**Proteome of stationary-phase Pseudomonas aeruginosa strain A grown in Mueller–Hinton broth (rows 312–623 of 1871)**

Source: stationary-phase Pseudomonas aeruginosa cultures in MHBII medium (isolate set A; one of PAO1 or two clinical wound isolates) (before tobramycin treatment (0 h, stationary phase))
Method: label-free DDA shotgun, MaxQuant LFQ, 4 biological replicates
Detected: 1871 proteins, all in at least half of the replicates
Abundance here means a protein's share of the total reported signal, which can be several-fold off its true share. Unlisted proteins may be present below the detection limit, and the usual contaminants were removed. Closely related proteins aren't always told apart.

gene,accession,protein,abundance (%)
pchD,Q9HWG3,Pyochelin synthase PchD,0.064
valS,Q9HXH0,Valine--tRNA ligase,0.064
hchA,Q9I4K0,Protein/nucleic acid deglycase HchA,0.064
PA3613,Q9HY13,Xylulose 5-phosphate/Fructose 6-phosphate phosphoketolase N-terminal domain-containing protein,0.063
PA2800,Q9I043,VacJ family lipoprotein,0.063
PA4429,Q9HVY6,Probable cytochrome c1,0.063
aruC,O30508,Succinylornithine transaminase/acetylornithine aminotransferase,0.063
PA0537,Q9I5Z9,LemA family protein,0.062
tolQ,P50598,Tol-Pal system protein TolQ,0.062
PA5146,Q9HU38,AsmA domain-containing protein,0.062
leuA,Q9HXK5,2-isopropylmalate synthase,0.062
ileS,Q9HVM4,Isoleucine--tRNA ligase,0.061
thrS,Q9I099,Threonine--tRNA ligase,0.061
mscL,Q9HVH7,Large-conductance mechanosensitive channel,0.061
bamB,Q9HXJ7,Outer membrane protein assembly factor BamB,0.061
PA4395,Q9HW11,Cyclic di-GMP-binding protein PA4395,0.061
rpsU,Q9I5V8,Small ribosomal subunit protein bS21,0.06
glyA3,Q9HVI7,Serine hydroxymethyltransferase 3,0.06
bcp,Q9I4W5,Bacterioferritin comigratory protein,0.06
accD,Q9HZA7,Acetyl-coenzyme A carboxylase carboxyl transferase subunit beta,0.06
sodA,P53652,Superoxide dismutase [Mn],0.06
clpP1,Q9I2U1,ATP-dependent Clp protease proteolytic subunit 1,0.06
PA3822,Q9HXI0,Sec translocon accessory complex subunit YajC,0.059
PA4022,Q9HX05,Probable aldehyde dehydrogenase,0.059
PA3712,Q9HXS9,Tellurite resistance TerB family protein,0.059
PA5435,Q9HTD1,Probable transcarboxylase subunit,0.059
liuD,Q9I299,"Methylcrotonyl-CoA carboxylase, alpha-subunit (Biotin-containing)",0.059
PA2552,Q9I0T2,Probable acyl-CoA dehydrogenase,0.059
murA,Q9HVW7,UDP-N-acetylglucosamine 1-carboxyvinyltransferase,0.058
dapB,P38103,4-hydroxy-tetrahydrodipicolinate reductase,0.058
secB,Q9HU56,Protein-export protein SecB,0.058
rplW,Q9HWD7,Large ribosomal subunit protein uL23,0.058
nuoG,Q9I0J6,NADH-quinone oxidoreductase subunit G,0.058
PA4701,Q9HV96,Aminoglycoside phosphotransferase domain-containing protein,0.058
glyS,Q9I7B8,Glycine--tRNA ligase beta subunit,0.058
map,Q9HXY1,Methionine aminopeptidase,0.057
galU,Q9I291,UTP--glucose-1-phosphate uridylyltransferase,0.057
PA4426,Q9HVY9,BON domain-containing protein,0.057
prpB,Q9I5E2,2-methylisocitrate lyase,0.057
rpsO,Q9HV58,Small ribosomal subunit protein uS15,0.057
PA0534,Q9I602,FAD dependent oxidoreductase domain-containing protein,0.057
rmlA,Q9HU22,Glucose-1-phosphate thymidylyltransferase,0.056
pilQ,P34750,Fimbrial assembly protein PilQ,0.056
PA2331,Q9I1E7,Alkyl hydroperoxide reductase AhpD,0.056
ppa,Q9HWZ6,Inorganic pyrophosphatase,0.056
PA2776,Q9I067,FAD dependent oxidoreductase domain-containing protein,0.056
fadA,Q9HZJ3,3-ketoacyl-CoA thiolase,0.055
ssb,P40947,Single-stranded DNA-binding protein,0.055
glnK,Q9HTR6,Nitrogen regulatory protein P-II 2,0.055
lysC,O69077,Aspartokinase,0.055
gcvP1,Q9I137,Glycine dehydrogenase (decarboxylating) 1,0.055
fabV,Q9HZP8,Enoyl-[acyl-carrier-protein] reductase [NADH],0.054
PA4709,Q9HV89,Probable hemin degrading factor,0.054
fpr,Q9HYK7,Ferredoxin--NADP reductase,0.054
pslE,Q9I1N4,PslE,0.054
pgi,Q9HV67,Glucose-6-phosphate isomerase,0.054
rpsN,Q9HWE8,Small ribosomal subunit protein uS14,0.054
bamD,P33641,Outer membrane protein assembly factor BamD,0.053
atpB,Q9HT14,ATP synthase subunit a,0.053
PA5134,Q9HU50,Probable carboxyl-terminal protease,0.052
wbpB,G3XD23,UDP-N-acetyl-2-amino-2-deoxy-D-glucuronate oxidase,0.052
PA3923,Q9HX90,DUF1302 domain-containing protein,0.052
tal,Q9I047,Transaldolase,0.052
atpH,Q9HT17,ATP synthase subunit delta,0.052
wbpG,Q9HZ78,LPS biosynthesis protein WbpG,0.052
dapD,G3XD76,"2,3,4,5-tetrahydropyridine-2,6-dicarboxylate N-succinyltransferase",0.052
liuB,Q9I297,"Methylcrotonyl-CoA carboxylase, beta-subunit",0.052
pslB,Q9I1N7,Alginate biosynthesis protein AlgA,0.051
PA5232,Q9HTV8,Multidrug resistance protein MdtA-like alpha-helical hairpin domain-containing protein,0.051
mliC,Q9I574,Membrane-bound lysozyme inhibitor of C-type lysozyme,0.051
PA1830,Q9I2R5,SCP2 domain-containing protein,0.05
pheS,Q9I0A3,Phenylalanine--tRNA ligase alpha subunit,0.05
clpA,Q9I0L8,ATP-binding protease component ClpA,0.05
PA1339,Q9I405,Amino acid ABC transporter ATP binding protein,0.05
fabB,Q9I3B2,Beta-ketoacyl-ACP synthase I,0.049
gatA,Q9HVT8,Glutamyl-tRNA(Gln) amidotransferase subunit A,0.049
hfq,Q9HUM0,RNA-binding protein Hfq,0.049
glyA2,Q9I138,Serine hydroxymethyltransferase 2,0.049
nuoC,Q9I0J9,NADH-quinone oxidoreductase subunit C/D,0.049
hcp1,Q9I747,Protein hcp1,0.048
metY,Q9HUE4,Homocysteine synthase,0.048
moaB2,Q9HZH7,Molybdenum cofactor biosynthesis protein B,0.048
qor,P43903,Quinone oxidoreductase,0.048
PA3691,Q9HXU9,DUF4398 domain-containing protein,0.048
wbpE,Q9HZ76,UDP-2-acetamido-2-deoxy-3-oxo-D-glucuronate aminotransferase,0.048
PA3848,Q9HXF8,C4-dicarboxylate ABC transporter substrate-binding protein,0.048
PA5257,Q9HTT8,HemY N-terminal domain-containing protein,0.048
PA3716,Q9HXS5,WG repeat-containing protein,0.048
greA,Q9HV46,Transcription elongation factor GreA,0.047
ftsZ,P47204,Cell division protein FtsZ,0.047
carA,P38098,Carbamoyl phosphate synthase small chain,0.047
nrdJa,Q9HT76,Vitamin B12-dependent ribonucleotide reductase,0.047
PA4793,Q9HV15,DUF4136 domain-containing protein,0.046
frr,O82853,Ribosome-recycling factor,0.046
PA3647,Q9HXY5,Skp-like protein,0.046
PA4061,Q9HWW7,Probable thioredoxin,0.046
PA5313,Q9HTP1,Probable pyridoxal-dependent aminotransferase,0.045
opgG,Q9HUA5,Glucans biosynthesis protein G,0.045
PA2735,Q9I0A7,Probable restriction-modification system protein,0.045
nrdA,Q9I4I1,Ribonucleoside-diphosphate reductase,0.045
chpA,Q9I696,Component of chemotactic signal transduction system,0.045
purC,Q9I4W0,Phosphoribosylaminoimidazole-succinocarboxamide synthase,0.045
gcvT2,Q9I140,Glycine cleavage system protein T2,0.045
secD,Q9HXI1,Protein translocase subunit SecD,0.045
PA2867,Q9HZX9,Probable chemotaxis transducer,0.044
mucD,G3XD20,Periplasmic serine endoprotease DegP-like,0.044
pepP,Q9HTW6,Aminopeptidase P,0.044
tyrS2,Q9I5Q3,Tyrosine--tRNA ligase 2,0.043
nusG,Q9HWC4,Transcription termination/antitermination protein NusG,0.043
PA2033,Q9I282,FAD-binding FR-type domain-containing protein,0.043
PA1372,Q9I3X2,DNA helicase,0.043
erdR,Q9HY22,Response regulator ErdR,0.043
adk,Q9HXV4,Adenylate kinase,0.043
zipA,Q9I3I5,Cell division protein ZipA,0.043
algC,P26276,Phosphomannomutase/phosphoglucomutase,0.043
PA3972,Q9HX44,Probable acyl-CoA dehydrogenase,0.042
PA2330,Q9I1E8,Acyl-CoA dehydrogenase/oxidase N-terminal domain-containing protein,0.042
phzB2,Q9S508,Phenazine biosynthesis protein PhzB2,0.042
metF,Q9I687,Methylenetetrahydrofolate reductase,0.042
PA4786,Q9HV22,Probable short-chain dehydrogenase,0.042
iscS,Q9HXI8,Cysteine desulfurase IscS,0.041
cheB1,O87125,Protein-glutamate methylesterase/protein-glutamine glutaminase 1,0.041
dapA,Q9I4W3,4-hydroxy-tetrahydrodipicolinate synthase,0.041
PA4633,Q9HVF8,Probable chemotaxis transducer,0.041
PA3801,Q9HXJ6,Ancillary SecYEG translocon subunit,0.041
bfrB,Q9HY79,Bacterioferritin BfrB,0.04
PA3614,Q9HY12,MBL fold metallo-hydrolase,0.04
PA3295,Q9HYU8,Probable HIT family protein,0.04
PA2483,Q9I0Z9,Luciferase-like monooxygenase,0.04
betB,Q9HTJ1,NAD/NADP-dependent betaine aldehyde dehydrogenase,0.04
ihfA,Q51472,Integration host factor subunit alpha,0.04
purB,Q9I0K9,Adenylosuccinate lyase,0.039
ccoP1,Q9I3G5,Cbb3-type cytochrome c oxidase subunit,0.039
dnaA,Q9I7C5,Chromosomal replication initiator protein DnaA,0.038
maiA,P57109,Maleylacetoacetate isomerase,0.038
PA1789,Q9I2V3,UspA domain-containing protein,0.038
PA4489,Q9HVT2,Alpha-2-macroglobulin homolog,0.038
PA3347,Q9HYP8,STAS domain-containing protein,0.038
topA,Q9HZJ5,DNA topoisomerase 1,0.038
gcvH2,Q9HTX6,Glycine cleavage system H protein 2,0.038
msrA,Q9HUF1,Peptide methionine sulfoxide reductase MsrA,0.038
liuA,Q9I296,Putative isovaleryl-CoA dehydrogenase,0.038
glnS,Q9I2U8,Glutamine--tRNA ligase,0.037
pctB,Q9HW91,Methyl-accepting chemotaxis protein PctB,0.037
dadA1,Q9HTQ0,D-amino acid dehydrogenase 1,0.037
PA0746,Q9I5I3,Probable acyl-CoA dehydrogenase,0.037
putP,Q9I5F5,Sodium/proline symporter,0.037
fusB,Q9I244,Elongation factor G 2,0.036
serS,Q9I0M6,Serine--tRNA ligase,0.036
PA5150,Q9HU34,Probable short-chain dehydrogenase,0.036
aer,Q9I3F6,Methyl-accepting chemotaxis protein Aer,0.036
vfr,P55222,cAMP-activated global transcriptional regulator Vfr,0.036
amgR,Q9HTY9,DNA-binding dual transcriptional regulator OmpR,0.035
cysS,Q9I2U7,Cysteine--tRNA ligase,0.035
purM,Q9I513,Phosphoribosylformylglycinamidine cyclo-ligase,0.035
hom,P29365,Homoserine dehydrogenase,0.035
phzS,Q9HWG9,5-methylphenazine-1-carboxylate 1-monooxygenase,0.035
argH,P50987,Argininosuccinate lyase,0.035
gltX,Q9XCL6,Glutamate--tRNA ligase,0.034
PA1244,Q9I494,LasR-specific antiactivator QslA domain-containing protein,0.034
cc4,P00106,Cytochrome c4,0.033
estA,O33407,Esterase EstA,0.033
cysD,O50273,Sulfate adenylyltransferase subunit 2,0.033
cysK,Q9I0D3,Cysteine synthase,0.033
pgk,Q9I5Y4,Phosphoglycerate kinase,0.033
PA0587,Q9I5V0,UPF0229 protein PA0587,0.033
pdhA,Q9HYI8,Pyruvate dehydrogenase E1 component subunit alpha,0.033
PA0250,Q9I6N9,CBS domain-containing protein,0.033
PA4735,Q9HV64,DUF748 domain-containing protein,0.033
PA1464,G3XD72,Probable purine-binding chemotaxis protein,0.033
bdhA,Q9I2A6,3-hydroxybutyrate dehydrogenase,0.032
PA3415,Q9HYJ0,Dihydrolipoamide acetyltransferase component of pyruvate dehydrogenase complex,0.032
recA,P08280,Protein RecA,0.032
tolB,P50601,Tol-Pal system protein TolB,0.032
gshB,Q9I697,Glutathione synthetase,0.032
PA0747,Q9I5I2,Probable aldehyde dehydrogenase,0.032
spoOJ,Q9HT12,Chromosome partitioning protein Spo0J,0.032
fabZ,Q9HXY7,3-hydroxyacyl-[acyl-carrier-protein] dehydratase FabZ,0.032
folE2,Q9I351,GTP cyclohydrolase 1 2,0.031
gor,P23189,Glutathione reductase,0.031
PA5475,Q9HT95,Acetyltransferase PA5475,0.031
PA3922,Q9HX91,Uncharacterized protein PA3922,0.031
nadE,Q9HUP3,NH(3)-dependent NAD(+) synthetase,0.031
trxB1,Q9I0M2,Thioredoxin reductase,0.031
spuF,Q9I6I9,Spermidine/putrescine import ATP-binding protein PotA,0.03
dhcA,Q9I2B0,"DhcA, dehydrocarnitine CoA transferase, subunit A",0.03
glyQ,Q9I7B7,Glycine--tRNA ligase alpha subunit,0.03
PA1344,Q9I400,Probable short-chain dehydrogenase,0.03
PA3441,Q9HYG5,Probable molybdopterin-binding protein,0.03
PA3286,Q9HYV7,Beta-ketodecanoyl-[acyl-carrier-protein] synthase,0.03
metZ,P55218,O-succinylhomoserine sulfhydrylase,0.03
nuoF,Q9I0J7,NADH-quinone oxidoreductase subunit F,0.029
serC,Q9HZ66,Phosphoserine aminotransferase,0.029
minE,Q9HYZ5,Cell division topological specificity factor,0.029
PA4290,Q9HWB0,Probable chemotaxis transducer,0.029
opmQ,Q9I189,Pyoverdine export outer membrane protein OpmQ,0.029
PA5037,Q9HUD4,SPOR domain-containing protein,0.029
argC,Q9I5Q9,N-acetyl-gamma-glutamyl-phosphate reductase,0.029
PA2573,Q9I0R3,Probable chemotaxis transducer,0.029
rhlE,Q9I689,ATP-dependent RNA helicase RhlE,0.029
cbrB,Q9HV73,Two-component response regulator CbrB,0.029
panB2,Q9HV70,3-methyl-2-oxobutanoate hydroxymethyltransferase 2,0.028
argJ,Q9HW04,Arginine biosynthesis bifunctional protein ArgJ,0.028
ccoO2,Q9I3G1,"Cytochrome c oxidase, cbb3-type, CcoO subunit",0.028
fabY,Q9HU15,Beta-ketoacyl-[acyl-carrier-protein] synthase FabY,0.028
hisS,Q9HXJ5,Histidine--tRNA ligase,0.028
PA3225,Q9HZ15,Probable transcriptional regulator,0.028
PA2953,Q9HZP5,Electron transfer flavoprotein-ubiquinone oxidoreductase,0.028
argB,Q9HTN2,Acetylglutamate kinase,0.028
PA0329,Q9I6G2,UPF0339 protein PA0329,0.028
PA3481,Q9HYC8,Iron-sulfur cluster carrier protein,0.028
PA3568,P28812,Uncharacterized protein PA3568,0.028
ppc,Q9HXV3,Phosphoenolpyruvate carboxylase,0.028
oxyR,Q9HTL4,OxyR,0.028
glmM,Q9HV50,Phosphoglucosamine mutase,0.028
PA5005,Q9HUG0,Probable carbamoyl transferase,0.028
spuB,Q9I6J3,Probable glutamine synthetase,0.027
osmC,Q9I773,Osmotically inducible protein OsmC,0.027
wspA,Q9HXT3,Probable chemotaxis transducer,0.027
ptsP,G3XD36,Phosphoenolpyruvate-protein phosphotransferase PtsP,0.027
roxR,Q9HVS8,RoxR,0.027
tssC1,Q9I748,Type VI secretion system sheath protein TssC1,0.027
PA0838,Q9I5A2,Glutathione peroxidase,0.027
PA5028,Q9HUE1,AAA domain-containing protein,0.027
coaD,Q9I6D1,Phosphopantetheine adenylyltransferase,0.027
trpS,Q9HVX6,Tryptophan--tRNA ligase,0.027
pctC,Q9HW93,Methyl-accepting chemotaxis protein PctC,0.027
gatB,Q9HVT7,Aspartyl/glutamyl-tRNA(Asn/Gln) amidotransferase subunit B,0.026
ispB,Q9HVL5,Octaprenyl-diphosphate synthase,0.026
rpmD,Q9HWF3,Large ribosomal subunit protein uL30,0.026
relA,Q9I524,GTP pyrophosphokinase,0.026
fabD,G3XCZ6,Malonyl CoA-acyl carrier protein transacylase,0.026
PA4675,Q9HVC0,Probable TonB-dependent receptor,0.026
cpoB,G3XDB2,Cell division coordinator CpoB,0.026
PA5061,Q9HUC2,Poly(3-hydroxyalkanoate) granule-associated protein PhaI,0.026
sodB,P53641,Superoxide dismutase [Fe],0.026
PA3256,Q9HYY4,Probable oxidoreductase,0.026
PA0506,Q9I612,Probable acyl-CoA dehydrogenase,0.026
PA0317,Q9I6H4,D-2-hydroxyglutarate dehydrogenase,0.025
cysA,Q9I6L0,Sulfate/thiosulfate import ATP-binding protein CysA,0.025
PA1127,Q9I4K8,Probable oxidoreductase,0.025
PA3533,Q9HY77,Glutaredoxin,0.025
cysI,Q9I2Q7,Sulfite reductase,0.025
xcpQ,P35818,Secretin XcpQ,0.025
ubiB,Q9HUB8,Probable protein kinase UbiB,0.025
ilvI,Q9HVA0,Acetolactate synthase,0.025
PA5521,Q9HT52,Probable short-chain dehydrogenase,0.025
PA3455,Q9HYF1,Polyphosphate:AMP phosphotransferase,0.025
rdgC,Q9HYX7,Recombination-associated protein RdgC,0.024
pmbA,Q9HVU9,PmbA protein,0.024
uvrA,Q9HWG0,UvrABC system protein A,0.024
PA3017,Q9HZI9,Universal stress protein,0.024
adhC,Q9HY01,S-(hydroxymethyl)glutathione dehydrogenase,0.024
PA5436,Q9HTD0,Biotin carboxylase,0.024
phaC1,G3XCV5,Poly(3-hydroxyalkanoic acid) synthase 1,0.024
PA3924,Q9HX89,Probable medium-chain acyl-CoA ligase,0.024
PA3440,Q9HYG6,SMc04008-like domain-containing protein,0.024
selD,Q9I383,"Selenide, water dikinase",0.024
PA2116,Q9I1Z9,Putative hydro-lyase PA2116,0.024
PA2504,Q9I0X8,Immunity protein Imm33 domain-containing protein,0.024
PA2554,Q9I0T0,Probable short-chain dehydrogenase,0.024
ubiG,Q9HZ63,Ubiquinone biosynthesis O-methyltransferase,0.024
yfiB,Q9I4L6,Outer-membrane lipoprotein YfiB,0.024
hldE,Q9HUG9,Bifunctional protein HldE,0.024
fleN,G3XD64,Antiactivator FleN,0.024
phoP,Q9I4F9,Two-component response regulator PhoP,0.023
nqrA,Q9HZK6,Na(+)-translocating NADH-quinone reductase subunit A,0.023
PA0446,Q9I672,CoA transferase,0.023
nrdJb,Q9HT77,ribonucleoside-diphosphate reductase,0.023
acsA2,Q9HV66,Acetyl-coenzyme A synthetase 2,0.023
fbp,Q9HU73,"Fructose-1,6-bisphosphatase class 1",0.023
PA4738,Q9HV61,UPF0337 protein PA4738,0.023
PA4292,Q9HWA8,Phosphate transporter,0.023
rhlB,Q9HXE5,ATP-dependent RNA helicase RhlB,0.023
ptsN,Q9HVV4,Nitrogen regulatory protein,0.023
ihfB,Q51473,Integration host factor subunit beta,0.023
PA3690,Q9HXV0,Probable metal-transporting P-type ATPase,0.022
PA4667,P42810,TPR repeat-containing protein PA4667,0.022
PA4026,Q9HX01,Probable acetyltransferase,0.022
dksA,G3XD14,RNA polymerase-binding transcription factor DksA,0.022
rmlD,Q9HU23,dTDP-4-dehydrorhamnose reductase,0.022
pilT,P24559,Type IV pilus retractation ATPase PilT,0.022
PA3866,Q9HXE0,Pyocin protein,0.022
xcpT,Q00514,Type II secretion system core protein G,0.022
pvdN,G3XCY5,PvdN,0.021
cpo,Q9I0C5,Chloroperoxidase,0.021
rluB,Q9HZ55,Ribosomal large subunit pseudouridine synthase B,0.021
glmS,Q9HT25,Glutamine--fructose-6-phosphate aminotransferase [isomerizing],0.021
PA1767,Q9I2X2,Inactive transglutaminase fused to 7 transmembrane helices,0.021
pyrD,Q9HZF8,Dihydroorotate dehydrogenase (quinone),0.021
ctpM,Q9I0I6,Methyl-accepting chemotaxis protein CtpM,0.021
lysA,P19572,Diaminopimelate decarboxylase,0.021
PA3674,Q9HXW6,Lipoprotein,0.021
pslD,Q9I1N5,PslD,0.021
fabF1,G3XDA2,3-oxoacyl-[acyl-carrier-protein] synthase 2,0.021
uvrB,P72174,UvrABC system protein B,0.021
nfuA,Q9I2P8,Fe/S biogenesis protein NfuA,0.021
fabA,O33877,3-hydroxydecanoyl-[acyl-carrier-protein] dehydratase,0.021
anr,P23926,Transcriptional activator protein anr,0.021
rpmA,Q9HVL7,Large ribosomal subunit protein bL27,0.021
PA3356,Q9HYP0,GS catalytic domain-containing protein,0.021
pilM,G3XD28,Type IV pilus inner membrane component PilM,0.021
dhcB,Q9I2A9,"DhcB, dehydrocarnitine CoA transferase, subunit B",0.021
wzz,G3XCY2,O-antigen chain length regulator,0.021
crc,G3XDB0,Catabolite repression control protein,0.02
PA0586,Q9I5V1,SpoVR family protein,0.02
cbpD,Q9I589,Chitin-binding protein CbpD,0.02
sseA,Q9I452,Probable 3-mercaptopyruvate sulfurtransferase,0.02
PA3022,Q9HZI4,MOSC domain-containing protein,0.02
argA,P22567,Amino-acid acetyltransferase,0.02
ltaE,Q9HTF1,Low specificity L-threonine aldolase,0.02
asd,Q51344,Aspartate-semialdehyde dehydrogenase,0.02